Title: Lipid composition of plasma from male mice on a low-fat control diet at 16 weeks

Blood plasma was taken from male C57BL/6 mice that had eaten a 10% fat purified diet since 5 weeks of age and were killed at 16 weeks. Lipids were profiled by reversed-phase LC-MS in positive ion mode. These animals serve as controls in a study of diet- and diabetes-related nerve damage.

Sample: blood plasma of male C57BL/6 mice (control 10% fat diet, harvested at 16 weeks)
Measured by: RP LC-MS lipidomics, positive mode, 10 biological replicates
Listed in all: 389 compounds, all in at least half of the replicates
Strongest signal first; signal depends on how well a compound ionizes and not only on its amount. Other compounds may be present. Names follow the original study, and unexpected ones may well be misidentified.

PC 36:2; PC 38:6; LPC 16:0; LPC 18:0; LPC 18:2; LPC 18:1; LPC 20:4; LPC 20:3; TG 52:3; LPC 22:6; PC 36:4; CE 20:4; TG 50:2; SM 34:1; TG 52:4; PC 32:0; TG 54:4; TG 54:3; CE 18:2; CE 22:6; TG 50:3; TG 54:5; TG 56:7.
LPC P-18:0; SM 42:2; LPC 16:1; TG 54:6; SM 42:1; LPC 20:5; TG 52:5; TG 52:1; TG 54:2; TG 56:8; TG 56:6; LPE 22:6; SM 40:2; TG 58:8; PC 38:7; TG 50:1; CE 20:3; LPE 20:4; SM 34:2; SM 40:1; PC 36:1; PC 34:2; TG 54:7.
PE P-34:1; LPC 20:1; TG 56:5; LPE 18:1; TG 50:4; TG 48:2; LPC 18:3; TG 58:9; PC 38:8; PE P-38:6; TG 56:3; CE 20:5; LPC 20:0; LPC 20:2; SM 38:1; SM 36:1; TG 48:1; SM 41:2; PE P-40:5; TG 56:4; PC 36:5; CE 18:1; CE 22:5.
TG 58:7; PC 39:6; PE 38:4; PE P-38:4; PC 34:3; SM 41:0; TG 52:6; PE P-40:6; SM 36:2; SM 33:1; LPC 19:0; TG 48:3; TG 42:0; PE P-38:3; TG 56:9; TG 58:10; PC 34:4; PC 42:6; SM 41:1; PC 36:6; LPE 18:2; LPE 18:0; PE 36:2.
TG 54:1; PE 38:5; PE P-30:0; SM 39:1; TG 60:11; TG 56:2; DG 36:2; PC 42:7; PC 36:3; PE P-36:1; PC 34:1; CE 18:3; TG 60:12; PE 36:4; PE P-40:4; PC 40:10; LPE 16:0; TG 51:2; TG 58:6; TG 54:8; PE 38:6; SM 32:1; LPC 15:0.
TG 53:3; PE P-36:4; TG 51:3; LPC 17:1; LPC 24:0; TG 60:10; TG 50:0; SM 38:2; SM with a 21:0 acyl chain; CE 22:4; LPC 22:4; LPC P-20:0; SM with a 21:1 acyl chain; PE 40:7; PC 38:5; TG 58:11; TG 50:5; PE P-36:2; PC 38:4; SM 35:0; LPE 22:5; LPC 22:0; TG 60:8.
LPC 14:0; TG 58:5; TG 53:4; PE 36:3; DG 34:2; TG 53:2; TG 52:0; MG 18:1; PC 44:12; PC 32:1; PC 32:2; TG 62:13; TG 48:0; PC 37:5; DG 36:3; LPE 20:3; TG 58:3; SM 40:0; TG 49:2; PE 40:6; TG 53:0; LPC 22:5; PC 42:4.
CE 16:1; PC 40:8; PC 34:5; TG 46:1; PE 34:2; PC 42:10; TG 58:4; PE 38:3; SM 42:0; TG 62:12; TG 52:7; TG 46:2; TG 55:3; TG 51:4; PC 42:9; TG 51:1; PC 40:6; LPC 22:1; TG 60:7; TG 56:10; TG 53:5; TG 60:13; DG 36:4.
SM 42:4; SM 39:2; LPC 24:1; PE P-38:1; LPE 20:5; PE P-34:2; PC 37:4; PE 36:1; PE 42:5; TG 58:2; PE P-42:6; TG 56:1; LPC 23:0; TG 62:14; SM 38:0; PC 33:2; PE P-42:4; TG 49:3; LPE 19:0; PC 36:7; DG 40:7; PE 40:5; TG 55:6.
SM 36:0; PC 39:4; TG 55:2; TG 51:5; LPE 20:1; TG 49:1; TG 53:1; DG 38:6; CE 18:0; SM 37:1; DG 38:5; SM 43:1; CE 16:0; DG 34:3; PE 36:5; TG 53:6; TG 54:0; PC 40:7; TG 57:7; PE 40:8; DG 36:1; TG 58:12; DG 38:4.
TG 46:3; LPE 18:3; SM 41:4; PE 34:1; PE 38:7; DG 38:2; PE 40:4; SM 39:0; TG 46:0; PE P-36:5; DG 32:1; DG 38:3; PC 41:4; SM 35:2; SM 43:2; TG 44:1; PE P-38:2; LPE 22:4; TG 62:8; PC 44:5; LPC 21:0; CE 17:1; SM 40:4.
DG 40:8; PE 21:4; PE 36:0; PE 38:2; DG 34:0; DG 32:0; PC 40:9; SM 32:2; PC 44:6; DG 40:6; SM 37:2; TG 44:2; SM 34:0; PE 35:1; LPE 20:0; TG 55:1; TG 40:0; PC 30:0; LPE 16:1; LPE 24:4; PC 40:2; SM 30:1; TG 57:3.
PE P-40:1; DG 36:0; TG 57:2; MG 18:0; PE 37:4; TG 58:1; PC 40:1; PE 34:3; DG 32:2; DG 38:7; LPC 26:0; LPC 25:0; DG 36:5; SM 31:1; LPE 17:0; PC 30:1; TG 64:16; PE 42:8; TG 49:0; LPC 26:1; TG 62:15; PS 36:2; TG 64:15.
SM 32:0; PE P-34:0; PE 39:6; DG 40:5; DG 38:1; PE P-32:0; PE P-32:1; TG 60:14; SM 33:2; PC 46:6; SM 44:2; TG 42:1; DG 30:0; DG 42:10; PC P-44:4; DG 35:2; PE 32:0; PE 33:0; TG 40:1; SM 43:0; PE 35:2; TG 56:0; DG 40:4.
PE 38:1; PC 42:2; PE 40:2; LPC 26:2; SM 44:1; SM 38:4; PC 46:4; LPE 22:1; DG 40:1; DG 44:2; PS 38:4; PC 42:1; DG 35:1; PE 37:5; DG 42:1; PC 28:0; DG 34:4; LPE 22:0; PE 19:2; PS 42:1; TG 57:1; PC 44:1; DG 35:3.
PE 23:4; DG 31:0; DG 34:1; PE 18:1; PC 42:3; DG 40:2; DG 32:3; PE 32:1; PS 38:5; DG 37:1; DG 33:1; PE 23:1; DG 30:1; DG 42:4; DG 33:0; PE 33:1; TG 52:2; PE 17:0; DG 30:2; PS 44:10; PE 40:1; PE 41:1; LPE 24:0.
PE 44:4; DG 44:1; LPE 24:1; PE 21:1; PE 32:2; SM 30:0; PE 42:2; DG 38:0; DG 41:1; PC 43:1; DG 43:1; DG 42:2; PE 25:4; PE 17:1; PC 44:4; SM 44:0; PE 44:1; PC 41:1; PE 42:1; PE 44:2; TG 62:1.

Lysophosphatidylcholines (LPC 16:0, 18:0, 18:2, 18:1) and the phosphatidylcholines PC 36:2 and PC 38:6 lead the list, alongside cholesteryl esters such as CE 20:4 and a range of triglycerides. These are the lipid classes carried by plasma lipoproteins and albumin.